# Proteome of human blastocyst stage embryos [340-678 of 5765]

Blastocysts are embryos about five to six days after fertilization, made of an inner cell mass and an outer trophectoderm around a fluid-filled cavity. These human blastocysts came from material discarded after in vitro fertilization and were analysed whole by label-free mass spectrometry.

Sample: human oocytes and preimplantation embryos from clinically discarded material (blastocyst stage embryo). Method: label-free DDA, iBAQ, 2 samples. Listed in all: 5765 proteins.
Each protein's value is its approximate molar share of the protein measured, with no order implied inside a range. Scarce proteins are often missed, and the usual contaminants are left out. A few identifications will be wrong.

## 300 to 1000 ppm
- 3-ketoacyl-CoA thiolase, mitochondrial (ACAA2)
- Medium-chain specific acyl-CoA dehydrogenase, mitochondrial (ACADM)
- Actin, cytoplasmic 2 (ACTG1)
- Alkaline phosphatase, germ cell type (ALPG/ALPP)
- THO complex subunit 4 (ALYREF)
- Astacin-like metalloendopeptidase (ASTL)
- ATPase family AAA domain-containing protein 3A (ATAD3A)
- Copper transport protein ATOX1 (ATOX1)
- ATP synthase F(1) complex subunit delta, mitochondrial (ATP5F1D)
- ATP synthase peripheral stalk subunit F6, mitochondrial (ATP5PF)
- Beta-2-microglobulin (B2M)
- Branched-chain-amino-acid aminotransferase, mitochondrial (BCAT2)
- Coiled-coil domain-containing protein 18 (CCDC18)
- Coiled-coil domain-containing protein 6 (CCDC6)
- Copper chaperone for superoxide dismutase (CCS)
- UMP-CMP kinase (CMPK1)
- Cytosolic non-specific dipeptidase (CNDP2)
- Cystatin-B (CSTB)
- NADH-cytochrome b5 reductase 3 (CYB5R3)
- Dynein axonemal assembly factor 10 (DNAAF10)
- DnaJ homolog subfamily B member 11 (DNAJB11)
- DnaJ homolog subfamily C member 9 (DNAJC9)
- Zinc finger protein ubi-d4 (DPF2)
- Delta(3,5)-Delta(2,4)-dienoyl-CoA isomerase, mitochondrial (ECH1)
- Eukaryotic translation initiation factor 1A, X-chromosomal (EIF1AX/EIF1AY)
- Oxaloacetate tautomerase FAHD2A, mitochondrial (FAHD2A)
- Phenylalanine--tRNA ligase, mitochondrial (FARS2)
- Peptidyl-prolyl cis-trans isomerase FKBP4 (FKBP4)
- Ferritin heavy chain (FTH1)
- RNA-binding protein FUS (FUS)
- Galanin receptor type 3 (GALR3)
- Aspartate aminotransferase, cytoplasmic (GOT1)
- Histone H2A.V (H2AZ2/H2AZ1)
- Heterogeneous nuclear ribonucleoprotein A3 (HNRNPA3)
- Heterogeneous nuclear ribonucleoprotein D0 (HNRNPD)
- Heterogeneous nuclear ribonucleoprotein H (HNRNPH1)
- Hypoxanthine-guanine phosphoribosyltransferase (HPRT1)
- Isocitrate dehydrogenase [NAD] subunit beta, mitochondrial (IDH3B)
- Isocitrate dehydrogenase [NAD] subunit gamma, mitochondrial (IDH3G)
- Importin-9 (IPO9)
- Importin subunit alpha-1 (KPNA2)
- Importin subunit beta-1 (KPNB1)
- Protein lin-28 homolog A (LIN28A)
- U6 snRNA-associated Sm-like protein LSm1 (LSM1)
- LRP chaperone MESD (MESD)
- Myosin-9 (MYH9)
- Protein NipSnap homolog 3A (NIPSNAP3A)
- Dynamin-like GTPase OPA1, mitochondrial (OPA1)
- Presequence protease, mitochondrial (PITRM1)
- DNA-directed RNA polymerases I, II, and III subunit RPABC3 (POLR2H)
- Polypyrimidine tract-binding protein 1 (PTBP1)
- Rab11 family-interacting protein 1 (RAB11FIP1)
- Ras-related protein Rab-1A (RAB1A)
- Ras-related C3 botulinum toxin substrate 1 (RAC1)
- Large ribosomal subunit protein eL13 (RPL13)
- Large ribosomal subunit protein eL14 (RPL14)
- Large ribosomal subunit protein uL14 (RPL23)
- Large ribosomal subunit protein eL32 (RPL32)
- Small ribosomal subunit protein uS9 (RPS16)
- Small ribosomal subunit protein eS21 (RPS21)
- Small ribosomal subunit protein uS4 (RPS9)
- RNA transcription, translation and transport factor protein (RTRAF)
- Monocarboxylate transporter 1 (SLC16A1)
- Solute carrier family 25 member 3 (SLC25A3)
- Small nuclear ribonucleoprotein G (SNRPG/SNRPGP15)
- Spermidine synthase (SRM)
- Serine/arginine-rich splicing factor 1 (SRSF1)
- Small ubiquitin-related modifier 2 (SUMO2/SUMO4/SUMO3)
- Heterogeneous nuclear ribonucleoprotein Q (SYNCRIP)
- TGF-beta-activated kinase 1 and MAP3K7-binding protein 1 (TAB1)
- Mitochondrial import receptor subunit TOM6 homolog (TOMM6)
- Tubulin alpha-1A chain (TUBA1A)
- Thioredoxin domain-containing protein 5 (TXNDC5)
- UTP--glucose-1-phosphate uridylyltransferase (UGP2)
- E3 ubiquitin-protein ligase UHRF1 (UHRF1)
- Cytochrome b-c1 complex subunit 9 (UQCR10)
- Non-selective voltage-gated ion channel VDAC1 (VDAC1)
- Vacuolar protein sorting-associated protein 28 homolog (VPS28)
- X-ray repair cross-complementing protein 6 (XRCC6)
- Zinc finger protein 320 (ZNF320)

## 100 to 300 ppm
- Costars family protein ABRACL (ABRACL)
- Acetyl-CoA acetyltransferase, cytosolic (ACAT2)
- Acyl-coenzyme A thioesterase 9, mitochondrial (ACOT9)
- Beta-actin-like protein 2 (ACTBL2)
- Actin-like protein 8 (ACTL8)
- Actin-related protein 3 (ACTR3)
- Adenylosuccinate lyase (ADSL)
- Activator of 90 kDa heat shock protein ATPase homolog 1 (AHSA1)
- Adenylate kinase isoenzyme 1 (AK1)
- 4-trimethylaminobutyraldehyde dehydrogenase (ALDH9A1)
- Fructose-bisphosphate aldolase C (ALDOC)
- Annexin A6 (ANXA6)
- Acylamino-acid-releasing enzyme (APEH)
- DNA repair nuclease/redox regulator APEX1 (APEX1)
- ADP-ribosylation factor 1 (ARF1)
- Rho GTPase-activating protein 18 (ARHGAP18)
- ADP-ribosylation factor-like protein 2 (ARL2)
- ADP-ribosylation factor-like protein 3 (ARL3)
- ADP-ribosylation factor-like protein 8B (ARL8B)
- Damage-control phosphatase ARMT1 (ARMT1)
- Actin-related protein 2/3 complex subunit 1B (ARPC1B)
- Actin-related protein 2/3 complex subunit 4 (ARPC4)
- Probable bifunctional dTTP/UTP pyrophosphatase/methyltransferase protein (ASMTL)
- Bifunctional purine biosynthesis protein ATIC (ATIC)
- Sodium/potassium-transporting ATPase subunit alpha-1 (ATP1A1)
- ATP synthase F(0) complex subunit g, mitochondrial (ATP5MG)
- ATP synthase peripheral stalk subunit d, mitochondrial (ATP5PD)
- ATP synthase peripheral stalk subunit OSCP, mitochondrial (ATP5PO)
- V-type proton ATPase subunit G 1 (ATP6V1G1)
- Aurora kinase A (AURKA)
- Barrier-to-autointegration factor (BANF1)
- Branched-chain-amino-acid aminotransferase, cytosolic (BCAT1)
- Basigin (BSG)
- Transcription factor BTF3 (BTF3)
- Protein BUD31 homolog (BUD31)
- Calcyclin-binding protein (CACYBP)
- Cullin-associated NEDD8-dissociated protein 1 (CAND1)
- Adenylyl cyclase-associated protein 1 (CAP1)
- F-actin-capping protein subunit alpha-1 (CAPZA1)
- Calcium-regulated heat-stable protein 1 (CARHSP1)
- Cell division cycle-associated 7-like protein (CDCA7L)
- CDK5 regulatory subunit-associated protein 3 (CDK5RAP3)
- MICOS complex subunit MIC19 (CHCHD3)
- E3 ubiquitin-protein ligase CHFR (CHFR)
- Cysteine and histidine-rich domain-containing protein 1 (CHORDC1)
- CDGSH iron-sulfur domain-containing protein 1 (CISD1)
- Chloride intracellular channel protein 4 (CLIC4)
- COMM domain-containing protein 1 (COMMD1)
- COP9 signalosome complex subunit 4 (COPS4)
- Coactosin-like protein (COTL1)
- Cytochrome c oxidase subunit 4 isoform 1, mitochondrial (COX4I1)
- Citrate synthase, mitochondrial (CS)
- Exportin-2 (CSE1L)
- Cysteine and glycine-rich protein 1 (CSRP1)
- Cathepsin B (CTSB)
- NADH-cytochrome b5 reductase 1 (CYB5R1)
- ATP-dependent RNA helicase DDX1 (DDX1)
- Nucleolar RNA helicase 2 (DDX21)
- Spliceosome RNA helicase DDX39B (DDX39B)
- ATP-dependent RNA helicase DDX3X (DDX3X/DDX3Y)
- Probable ATP-dependent RNA helicase DDX5 (DDX5)
- Probable ATP-dependent RNA helicase DDX6 (DDX6)
- ATP-dependent RNA helicase DHX33 (DHX33)
- ATP-dependent RNA helicase A (DHX9)
- Dimethyladenosine transferase (DIMT1)
- Dihydrolipoyllysine-residue acetyltransferase component of pyruvate dehydrogenase complex, mitochondrial (DLAT)
- Dynein axonemal assembly factor 5 (DNAAF5)
- DnaJ homolog subfamily A member 1 (DNAJA1)
- DnaJ homolog subfamily A member 2 (DNAJA2)
- DnaJ homolog subfamily B member 1 (DNAJB1)
- DnaJ homolog subfamily C member 11 (DNAJC11)
- Dynamin-1-like protein (DNM1L)
- DNA (cytosine-5)-methyltransferase 3-like (DNMT3L)
- Dihydropyrimidinase-related protein 5 (DPYSL5)
- Deoxyuridine 5'-triphosphate nucleotidohydrolase, mitochondrial (DUT)
- Enoyl-CoA delta isomerase 1, mitochondrial (ECI1)
- Enoyl-CoA delta isomerase 2 (ECI2)
- Endothelial differentiation-related factor 1 (EDF1)
- Eukaryotic translation initiation factor 2 subunit 1 (EIF2S1)
- Eukaryotic translation initiation factor 2 subunit 3 (EIF2S3/EIF2S3B)
- Eukaryotic translation initiation factor 3 subunit F (EIF3F)
- Eukaryotic translation initiation factor 3 subunit M (EIF3M)
- Eukaryotic translation initiation factor 6 (EIF6)
- Elongin-B (ELOB)
- Elongin-C (ELOC)
- Endoplasmic reticulum resident protein 29 (ERP29)
- Endoplasmic reticulum resident protein 44 (ERP44)
- Persulfide dioxygenase ETHE1, mitochondrial (ETHE1)
- Fatty acid-binding protein, heart (FABP3)
- Fatty acid synthase (FASN)
- F-box only protein 2 (FBXO2)
- Bis(5'-adenosyl)-triphosphatase (FHIT)
- Peptidyl-prolyl cis-trans isomerase FKBP1B (FKBP1B)
- Peptidyl-prolyl cis-trans isomerase FKBP3 (FKBP3)
- Filamin-B (FLNB)
- Alpha-ketoglutarate-dependent dioxygenase FTO (FTO)
- Ras GTPase-activating protein-binding protein 1 (G3BP1)
- Neutral alpha-glucosidase AB (GANAB)
- GDP-L-fucose synthase (GFUS)
- Glutamate dehydrogenase 1, mitochondrial (GLUD1)
- Glucosamine-6-phosphate deaminase 1 (GNPDA1)
- N-acetylglucosamine-1-phosphotransferase subunit gamma (GNPTG)
- GrpE protein homolog 1, mitochondrial (GRPEL1)
- Glutathione reductase, mitochondrial (GSR)
- Hexokinase-2 (HK2)
- High mobility group protein B2 (HMGB2)
- Hydroxymethylglutaryl-CoA lyase, mitochondrial (HMGCL)
- Heterogeneous nuclear ribonucleoprotein D-like (HNRNPDL)
- Heterogeneous nuclear ribonucleoprotein F (HNRNPF)
- Heterogeneous nuclear ribonucleoprotein L (HNRNPL)
- Heterogeneous nuclear ribonucleoprotein M (HNRNPM)
- Heterogeneous nuclear ribonucleoprotein R (HNRNPR)
- Serine protease HTRA1 (HTRA1)
- Isoleucine--tRNA ligase, mitochondrial (IARS2)
- Insulin-like growth factor 2 mRNA-binding protein 1 (IGF2BP1)
- Interleukin enhancer-binding factor 2 (ILF2)
- Interleukin enhancer-binding factor 3 (ILF3)
- MICOS complex subunit MIC60 (IMMT)
- Inositol monophosphatase 1 (IMPA1)
- Isochorismatase domain-containing protein 1 (ISOC1)
- Isochorismatase domain-containing protein 2 (ISOC2)
- LIM and SH3 domain protein 1 (LASP1)
- Lamin-B1 (LMNB1)
- Alpha-2-macroglobulin receptor-associated protein (LRPAP1)
- Leucine-rich PPR motif-containing protein, mitochondrial (LRPPRC)
- Leucine-rich repeat-containing protein 59 (LRRC59)
- Microtubule-associated protein 4 (MAP4)
- MAPK-interacting and spindle-stabilizing protein-like (MAPK1IP1L)
- Microtubule-associated protein RP/EB family member 1 (MAPRE1)
- Myristoylated alanine-rich C-kinase substrate (MARCKS)
- S-adenosylmethionine synthase isoform type-2 (MAT2A)
- Large ribosomal subunit protein uL22m (MRPL22)
- Small ribosomal subunit protein uS14m (MRPS14)
- Myotrophin (MTPN)
- Methionine synthase reductase (MTRR)
- c-Myc-binding protein (MYCBP)
- Myosin regulatory light chain 12A (MYL12A/MYL12B)
- Myosin light chain 6B (MYL6B)
- Nucleosome assembly protein 1-like 4 (NAP1L4)
- NAD(P)H-hydrate epimerase (NAXE)
- Na(+)/H(+) exchange regulatory cofactor NHE-RF1 (NHERF1)
- Nuclear receptor subfamily 2 group C member 1 (NR2C1)
- Vesicle-fusing ATPase (NSF)
- NSFL1 cofactor p47 (NSFL1C)
- Nuclear migration protein nudC (NUDC)
- ADP-sugar pyrophosphatase (NUDT5)
- Nuclear transport factor 2 (NUTF2)
- Ubiquitin thioesterase OTUB1 (OTUB1)
- Mitochondrial inner membrane protein OXA1L (OXA1L)
- Proliferation-associated protein 2G4 (PA2G4)
- Platelet-activating factor acetylhydrolase IB subunit beta (PAFAH1B1)
- Platelet-activating factor acetylhydrolase IB subunit alpha2 (PAFAH1B2)
- Poly(rC)-binding protein 2 (PCBP2)
- Pyruvate dehydrogenase E1 component subunit alpha, somatic form, mitochondrial (PDHA1)
- Pyruvate dehydrogenase E1 component subunit beta, mitochondrial (PDHB)
- PDZ and LIM domain protein 1 (PDLIM1)
- Pyridoxal kinase (PDXK)
- Peflin (PEF1)
- Profilin-2 (PFN2)
- Phosphatidylinositol transfer protein alpha isoform (PITPNA)
- Inorganic pyrophosphatase (PPA1)
- Protein phosphatase 1F (PPM1F)
- Serine/threonine-protein phosphatase PP1-alpha catalytic subunit (PPP1CA)
- Serine/threonine-protein phosphatase 2A 65 kDa regulatory subunit A alpha isoform (PPP2R1A)
- Serine/threonine-protein phosphatase 4 regulatory subunit 1 (PPP4R1)
- Serine/threonine-protein phosphatase 4 regulatory subunit 4 (PPP4R4)
- Guanine nucleotide-exchange factor SEC12 (PREB)
- Ribose-phosphate pyrophosphokinase 1 (PRPS1)
- Prosaposin (PSAP)
- Proteasome subunit alpha type-1 (PSMA1)
- Proteasome subunit alpha type-6 (PSMA6)
- Proteasome subunit alpha type-7 (PSMA7)
- Proteasome subunit beta type-2 (PSMB2)
- Proteasome subunit beta type-3 (PSMB3)
- Proteasome subunit beta type-4 (PSMB4)
- 26S proteasome regulatory subunit 8 (PSMC5)
- 26S proteasome non-ATPase regulatory subunit 10 (PSMD10)
- 26S proteasome non-ATPase regulatory subunit 11 (PSMD11)
- 26S proteasome non-ATPase regulatory subunit 7 (PSMD7)
- Prostaglandin reductase 1 (PTGR1)
- Serine/threonine-protein phosphatase 2A activator (PTPA)
- PWWP domain-containing DNA repair factor 3A (PWWP3A)
- Glycogen phosphorylase, brain form (PYGB)
- Ras-related protein Rab-11B (RAB11B)
- Ras-related protein Rab-2A (RAB2A)
- Ras-related protein Rab-7a (RAB7A)
- UV excision repair protein RAD23 homolog B (RAD23B)
- RB1-inducible coiled-coil protein 1 (RB1CC1)
- Histone-binding protein RBBP4 (RBBP4)
- Histone-binding protein RBBP7 (RBBP7)
- RNA-binding protein 8A (RBM8A)
- Regulator of chromosome condensation (RCC1)
- Protein RCC2 (RCC2)
- Oligoribonuclease, mitochondrial (REXO2)
- Regulator of microtubule dynamics protein 3 (RMDN3)
- Ribonuclease inhibitor (RNH1)
- Replication protein A 32 kDa subunit (RPA2)
- Large ribosomal subunit protein eL19 (RPL19)
- Large ribosomal subunit protein eL21 (RPL21)
- Large ribosomal subunit protein eL27 (RPL27)
- Large ribosomal subunit protein eL28 (RPL28)
- Ribosomal protein eL42-like (RPL36AL)
- Large ribosomal subunit protein eL43 (RPL37A)
- Large ribosomal subunit protein eL38 (RPL38)
- Small ribosomal subunit protein eS10 (RPS10/RPS10P5)
- Small ribosomal subunit protein uS19 (RPS15)
- Small ribosomal subunit protein eS24 (RPS24)
- Remodeling and spacing factor 1 (RSF1)
- Ribosomal L1 domain-containing protein 1 (RSL1D1)
- RNA-splicing ligase RtcB homolog (RTCB)
- RuvB-like 1 (RUVBL1)
- RuvB-like 2 (RUVBL2)
- Sterol carrier protein 2 (SCP2)
- Splicing factor, proline- and glutamine-rich (SFPQ)
- Sideroflexin-1 (SFXN1)
- Serine hydroxymethyltransferase, mitochondrial (SHMT2)
- Tricarboxylate transport protein, mitochondrial (SLC25A1)
- ADP/ATP translocase 1 (SLC25A4)
- Solute carrier family 2, facilitated glucose transporter member 3 (SLC2A3/SLC2A14)
- Amino acid transporter heavy chain SLC3A2 (SLC3A2)
- SRA stem-loop-interacting RNA-binding protein, mitochondrial (SLIRP)
- Small nuclear ribonucleoprotein Sm D2 (SNRPD2)
- Small nuclear ribonucleoprotein E (SNRPE)
- Small nuclear ribonucleoprotein F (SNRPF)
- Sorting nexin-6 (SNX6)
- Spermatogenesis-associated protein 7 (SPATA7)
- Sepiapterin reductase (SPR)
- Signal recognition particle 14 kDa protein (SRP14)
- Signal recognition particle subunit SRP68 (SRP68)
- Serine/arginine-rich splicing factor 9 (SRSF9)
- Lupus La protein (SSB)
- Single-stranded DNA-binding protein, mitochondrial (SSBP1)
- Activated RNA polymerase II transcriptional coactivator p15 (SUB1)
- Succinate--CoA ligase [ADP-forming] subunit beta, mitochondrial (SUCLA2)
- Synapse-associated protein 1 (SYAP1)
- Transaldolase (TALDO1)
- Tubulin-specific chaperone D (TBCD)
- Transmembrane 9 superfamily member 2 (TM9SF2)
- Translation machinery-associated protein 7 (TMA7)
- Transmembrane protein 256 (TMEM256)
- Transmembrane protein 9B (TMEM9B)
- Mitochondrial import receptor subunit TOM40 homolog (TOMM40)
- Tropomyosin alpha-3 chain (TPM3)
- Trafficking protein particle complex subunit 12 (TRAPPC12)
- Tubulin--tyrosine ligase-like protein 12 (TTLL12)
- Tubulin alpha-1C chain (TUBA1C)
- Thioredoxin reductase 1, cytoplasmic (TXNRD1)
- Splicing factor U2AF 35 kDa subunit (U2AF1)
- Splicing factor U2AF 65 kDa subunit (U2AF2)
- Ubiquitin-like modifier-activating enzyme 1 (UBA1)
- Ubiquitin-conjugating enzyme E2 variant 2 (UBE2V2)
- Cytochrome b-c1 complex subunit 1, mitochondrial (UQCRC1)
- Cytochrome b-c1 complex subunit 2, mitochondrial (UQCRC2)
- Ubiquitin carboxyl-terminal hydrolase 5 (USP5)
- Probable U3 small nucleolar RNA-associated protein 11 (UTP11)
- Vesicle-associated membrane protein 2 (VAMP2)
- Vesicle-associated membrane protein-associated protein B/C (VAPB)
- WD repeat domain phosphoinositide-interacting protein 4 (WDR45)
- X-ray repair cross-complementing protein 5 (XRCC5)